CTHT_0017030 (Putative ER to golgi transport protein), Chaetomium thermophilum [G0S2F3]

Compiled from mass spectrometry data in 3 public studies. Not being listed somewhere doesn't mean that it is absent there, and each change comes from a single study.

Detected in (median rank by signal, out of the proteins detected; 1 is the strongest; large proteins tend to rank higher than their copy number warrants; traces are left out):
• mycelium [no. 350 of 3700 (1 study)]
• cultured cells [no. 580 of 5000 (1 study)]

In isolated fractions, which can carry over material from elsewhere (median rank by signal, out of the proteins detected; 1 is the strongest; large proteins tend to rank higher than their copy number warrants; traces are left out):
• cultured cells, high-molecular-weight SEC fractions [no. 440 of 3000 (1 study)]